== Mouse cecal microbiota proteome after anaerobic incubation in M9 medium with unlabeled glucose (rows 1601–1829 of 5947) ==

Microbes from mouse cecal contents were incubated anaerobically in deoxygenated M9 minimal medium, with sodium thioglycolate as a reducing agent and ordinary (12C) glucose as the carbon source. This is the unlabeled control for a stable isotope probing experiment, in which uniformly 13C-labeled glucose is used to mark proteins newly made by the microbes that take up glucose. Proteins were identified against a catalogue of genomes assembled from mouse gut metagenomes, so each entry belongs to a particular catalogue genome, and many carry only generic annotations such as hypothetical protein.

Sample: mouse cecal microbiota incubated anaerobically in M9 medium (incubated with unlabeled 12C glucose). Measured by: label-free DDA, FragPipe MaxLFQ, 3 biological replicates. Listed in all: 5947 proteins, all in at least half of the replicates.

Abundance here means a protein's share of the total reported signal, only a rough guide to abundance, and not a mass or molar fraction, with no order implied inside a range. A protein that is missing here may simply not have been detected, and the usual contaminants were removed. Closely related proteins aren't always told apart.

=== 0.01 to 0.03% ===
Gene or accession,Protein name
MGYG000321727_01287,Protein RecA
MGYG000321793_02086,Elongation factor G
MGYG000321854_00487,30S ribosomal protein S19
MGYG000321866_02770,Glyceraldehyde-3-phosphate dehydrogenase A
MGYG000322035_00477,DNA-directed RNA polymerase subunit alpha
MGYG000322039_01151,Tryptophan synthase beta chain
MGYG000322175_01076,10 kDa chaperonin
MGYG000322211_03563,Phosphate acetyltransferase
MGYG000322357_02505,30S ribosomal protein S1
MGYG000322627_00802,50S ribosomal protein L15
MGYG000322677_00738,Ribonuclease Y
MGYG000322971_00765,hypothetical protein
MGYG000322989_01498,Acetyl-CoA acetyltransferase
MGYG000323191_00064,Anthranilate synthase component 1
MGYG000323203_01010,Formate-dependent phosphoribosylglycinamide formyltransferase
MGYG000323355_00548,2-dehydro-3-deoxy-D-gluconate 5-dehydrogenase
MGYG000323405_01375,Translation initiation factor IF-2
MGYG000323440_02612,Methyl-accepting chemotaxis protein 4
MGYG000323505_02807,Flagellin
MGYG000323577_01975,Formate acetyltransferase
MGYG000323770_01106,hypothetical protein
MGYG000323770_02999,30S ribosomal protein S17
MGYG000323909_02759,30S ribosomal protein S3
MGYG000324095_02211,Argininosuccinate synthase
MGYG000324184_01175,hypothetical protein
MGYG000324184_02809,Apulose-4-phosphate transketolase subunit B
MGYG000324226_01443,Phosphoribosylglycinamide formyltransferase
MGYG000324259_00188,50S ribosomal protein L16
MGYG000324477_00769,DNA-directed RNA polymerase subunit beta'
MGYG000324541_02806,hypothetical protein
MGYG000324885_02289,"1,4-alpha-glucan branching enzyme GlgB"
MGYG000324890_01394,ATP-dependent Clp protease proteolytic subunit
MGYG000324920_03641,30S ribosomal protein S15
MGYG000325038_00516,Acetyl-CoA acetyltransferase
MGYG000325044_01204,Phosphoglucomutase
MGYG000325108_00779,Dihydroxy-acid dehydratase
MGYG000325108_01725,Thioredoxin reductase
MGYG000325217_02003,Glycine cleavage system H protein
MGYG000325217_02414,Aspartate/alanine antiporter
MGYG000325307_00517,hypothetical protein
MGYG000325348_01099,Tryptophan--tRNA ligase
MGYG000325351_01610,hypothetical protein
MGYG000325368_01767,ATP synthase subunit alpha
MGYG000325372_00388,50S ribosomal protein L13
MGYG000325442_00415,ATP-dependent RNA helicase DeaD
MGYG000325470_00088,Pyruvate:ferredoxin oxidoreductase
MGYG000325563_00541,Protein RecA
MGYG000325599_01553,30S ribosomal protein S7
MGYG000325666_00485,50S ribosomal protein L23
MGYG000325687_01003,Acetyl-CoA acetyltransferase
MGYG000325700_01172,Signal recognition particle receptor FtsY
MGYG000325711_01347,Cell division protein FtsZ
MGYG000325711_01799,Fructokinase
MGYG000325711_02062,ATP-dependent Clp protease proteolytic subunit
MGYG000325714_00411,DNA-directed RNA polymerase subunit alpha
MGYG000325802_01404,30S ribosomal protein S6
MGYG000325822_01607,Ribosomal RNA large subunit methyltransferase K/L
MGYG000325830_00501,hypothetical protein
MGYG000325916_00528,Enolase
MGYG000326041_00672,O-acetyl-L-homoserine sulfhydrylase
MGYG000326055_01486,DNA-directed RNA polymerase subunit beta
MGYG000326058_00579,Inosine-5'-monophosphate dehydrogenase
MGYG000326201_01803,Ion-translocating oxidoreductase complex subunit B
MGYG000326247_00292,50S ribosomal protein L24
MGYG000326574_01096,ATP synthase subunit b
MGYG000327294_02445,Caffeyl-CoA reductase-Etf complex subunit CarE
MGYG000327386_01730,"dTDP-glucose 4,6-dehydratase"
MGYG000327870_03625,hypothetical protein
MGYG000327919_02644,50S ribosomal protein L17
MGYG000327996_01976,L-arabinose isomerase
MGYG000328029_01836,hypothetical protein
MGYG000328377_00865,Penicillinase repressor
MGYG000328399_01575,3-hydroxybutyryl-CoA dehydrogenase
MGYG000328421_00619,putative mannose-6-phosphate isomerase GmuF
MGYG000328455_01779,hypothetical protein
MGYG000328455_01992,"Pyruvate, phosphate dikinase"
MGYG000328890_00462,Glycogen phosphorylase
MGYG000328890_00904,Elongation factor Ts
MGYG000329132_00917,DNA-binding protein HU
MGYG000329300_02223,30S ribosomal protein S7
MGYG000329337_00161,DNA-binding protein HU
MGYG000329340_01501,Indole-3-glycerol phosphate synthase
MGYG000329378_01535,Phosphate acetyltransferase
MGYG000329541_02380,Elongation factor G
MGYG000329615_02051,Ribosome hibernation promotion factor
MGYG000329717_03018,Elongation factor Tu 1
MGYG000330004_00028,Tryptophan synthase beta chain
MGYG000330092_00431,2-isopropylmalate synthase
MGYG000330167_00770,Propionyl-CoA carboxylase beta chain
MGYG000330248_00525,hypothetical protein
MGYG000330486_00237,30S ribosomal protein S21
MGYG000330546_00590,Propionyl-CoA carboxylase beta chain
MGYG000330635_02594,ATP synthase subunit alpha
MGYG000330713_00127,Oligosaccharides import ATP-binding protein MsmX
MGYG000330801_03773,hypothetical protein
MGYG000330973_02582,D-galactose-binding periplasmic protein
MGYG000331070_01291,30S ribosomal protein S3
MGYG000331201_01362,Ribosome hibernation promotion factor
MGYG000331201_01425,Cysteine desulfurase IscS
MGYG000331263_00666,60 kDa chaperonin
MGYG000331866_00186,S-adenosylmethionine:tRNA ribosyltransferase-isomerase
MGYG000331866_00704,putative protein YqeY
MGYG000332208_00052,hypothetical protein
MGYG000332227_01949,hypothetical protein
MGYG000333209_02118,Triosephosphate isomerase
MGYG000333459_01671,"Acyl-CoA dehydrogenase, short-chain specific"
MGYG000333988_02488,D-galactose-binding periplasmic protein
MGYG000334220_00013,Pyridoxine 5'-phosphate synthase
MGYG000334220_01339,hypothetical protein
MGYG000335531_03286,Pyrophosphate--fructose 6-phosphate 1-phosphotransferase
MGYG000336678_00952,Phosphate acetyltransferase
MGYG000336953_00215,60 kDa chaperonin
MGYG000337138_01066,Bifunctional purine biosynthesis protein PurH
MGYG000338133_01671,Acyl-[acyl-carrier-protein]--UDP-N-acetylglucosamine O-acyltransferase
MGYG000338621_02007,Cell shape-determining protein Mbl
MGYG000338826_00962,NAD-specific glutamate dehydrogenase
MGYG000339513_00423,NAD-specific glutamate dehydrogenase
MGYG000341914_01224,Long-chain-alcohol dehydrogenase 2
MGYG000341977_01496,Meso-diaminopimelate D-dehydrogenase
MGYG000342278_01735,Transcription termination/antitermination protein NusA
MGYG000342985_00984,Regulatory protein AsnC
MGYG000343557_01841,hypothetical protein
MGYG000345352_02100,Caffeyl-CoA reductase-Etf complex subunit CarE
MGYG000345803_01565,hypothetical protein
MGYG000345864_01717,"Pyruvate, phosphate dikinase"
MGYG000345917_02257,hypothetical protein
MGYG000345990_01441,Phosphoribosyl-ATP pyrophosphatase
MGYG000346535_01050,Glycogen synthase
MGYG000346850_01042,hypothetical protein
MGYG000348242_01190,RutC family protein
MGYG000348852_01641,hypothetical protein
MGYG000348852_02000,2-oxoglutarate oxidoreductase subunit KorB
MGYG000349352_02682,Elongation factor G
MGYG000349595_00636,Phenylalanine--tRNA ligase alpha subunit
MGYG000351764_00137,Glucose/galactose-binding lipoprotein
MGYG000351835_00236,Tol-Pal system protein TolQ
MGYG000352005_02487,60 kDa chaperonin
MGYG000352156_01545,Pyruvate:ferredoxin oxidoreductase
MGYG000352166_01728,hypothetical protein
MGYG000352473_00450,Malate dehydrogenase
MGYG000354611_00785,Glyceraldehyde-3-phosphate dehydrogenase A
MGYG000354815_00358,Caffeyl-CoA reductase-Etf complex subunit CarD
MGYG000355868_02665,hypothetical protein
MGYG000356025_00521,hypothetical protein
MGYG000357595_01008,Corrinoid/iron-sulfur protein small subunit
MGYG000360411_01785,hypothetical protein
MGYG000360685_01733,Glyceraldehyde-3-phosphate dehydrogenase
MGYG000361306_00362,hypothetical protein
MGYG000361802_01969,hypothetical protein
MGYG000361936_02590,L-glyceraldehyde 3-phosphate reductase
MGYG000364521_00553,Stress response protein SCP2
MGYG000364920_01615,Fructose-bisphosphate aldolase
MGYG000364993_01062,Phosphoenolpyruvate carboxykinase (ATP)
MGYG000365101_01370,Methionine import ATP-binding protein MetN
MGYG000365557_01824,Acetyl-CoA acetyltransferase
MGYG000365628_01400,23S rRNA (uracil(1939)-C(5))-methyltransferase RlmD
MGYG000366786_02138,Triosephosphate isomerase
MGYG000367011_02271,Transcription termination factor Rho
MGYG000367688_02162,Trigger factor
MGYG000367709_01972,50S ribosomal protein L21
MGYG000369150_01977,N5-carboxyaminoimidazole ribonucleotide mutase
MGYG000369289_00048,Ornithine carbamoyltransferase
MGYG000369689_00466,50S ribosomal protein L9
MGYG000370303_00016,hypothetical protein
MGYG000370497_02205,Tyrocidine synthase 3
MGYG000371034_00646,Cell division coordinator CpoB
MGYG000372663_00320,Gamma-glutamyl phosphate reductase
MGYG000373155_01630,hypothetical protein
MGYG000373358_00229,Adenylate kinase
MGYG000374158_02067,GMP synthase [glutamine-hydrolyzing]
MGYG000374319_00177,Cell cycle protein GpsB
MGYG000374746_01098,Acetylglutamate kinase
MGYG000375492_01194,Glycogen phosphorylase
MGYG000376325_01163,ATP-dependent Clp protease ATP-binding subunit ClpX
MGYG000376943_00314,50S ribosomal protein L17
MGYG000377665_00565,NADPH-Fe(3+) oxidoreductase subunit alpha
MGYG000378196_01541,hypothetical protein
MGYG000378563_01391,hypothetical protein
MGYG000379449_02382,hypothetical protein
MGYG000379797_02637,50S ribosomal protein L1
MGYG000379898_01953,Fructose-6-phosphate aldolase 1
MGYG000380661_01122,Tryptophan synthase beta chain
MGYG000384603_02180,3-oxoacyl-[acyl-carrier-protein] synthase 3
MGYG000384872_01518,hypothetical protein
MGYG000385461_02423,Threonine synthase
MGYG000387077_01929,UDP-glucose 4-epimerase
MGYG000388453_00972,60 kDa chaperonin
MGYG000388763_01097,DNA gyrase subunit A
MGYG000389137_02406,Phenylalanine--tRNA ligase beta subunit
MGYG000389779_02002,Flagellin
MGYG000390872_01429,DNA-directed RNA polymerase subunit alpha
MGYG000390890_01432,50S ribosomal protein L11
MGYG000391874_01404,Transketolase
MGYG000392177_01265,4-hydroxy-tetrahydrodipicolinate synthase
MGYG000392968_01923,Orotate phosphoribosyltransferase
MGYG000393215_01102,30S ribosomal protein S4
MGYG000393490_00497,Apulose-4-phosphate transketolase subunit A
MGYG000396865_01010,DNA gyrase subunit B
MGYG000405724_03281,Fructose-bisphosphate aldolase
MGYG000405774_01454,Aspartate-semialdehyde dehydrogenase 2
MGYG000405991_00885,Elongation factor G
MGYG000406671_00383,Elongation factor Tu
MGYG000407455_01506,Cysteine desulfurase SufS
MGYG000407527_01399,hypothetical protein
MGYG000407876_01749,Glycerol-3-phosphate dehydrogenase
MGYG000408278_00934,L-threonine ammonia-lyase
MGYG000408278_01258,Ornithine carbamoyltransferase
MGYG000408344_00907,Tryptophan synthase beta chain
MGYG000409226_03263,FMN reductase
MGYG000409292_01955,Purine nucleoside phosphorylase DeoD-type
MGYG000410386_01445,Triosephosphate isomerase
MGYG000410499_02328,30S ribosomal protein S9
MGYG000412077_01167,Inosine-5'-monophosphate dehydrogenase
MGYG000412338_02269,Bifunctional PGK/TIM
MGYG000423259_02796,Glutamine synthetase
MGYG000423694_00551,Enolase
MGYG000423766_00154,Caffeyl-CoA reductase-Etf complex subunit CarE
MGYG000425673_00390,hypothetical protein
MGYG000427327_01501,Putative pre-16S rRNA nuclease
MGYG000428721_00531,Signal recognition particle receptor FtsY
MGYG000428841_02410,Pantothenate synthetase
MGYG000429175_03202,Imidazole glycerol phosphate synthase subunit HisF
MGYG000429199_02118,hypothetical protein
MGYG000429400_01738,hypothetical protein
MGYG000430721_01474,Triosephosphate isomerase
MGYG000431277_00958,Asparagine--tRNA ligase
MGYG000431433_02808,Oligopeptide-binding protein OppA
MGYG000432178_01272,50S ribosomal protein L16
MGYG000432560_01972,hypothetical protein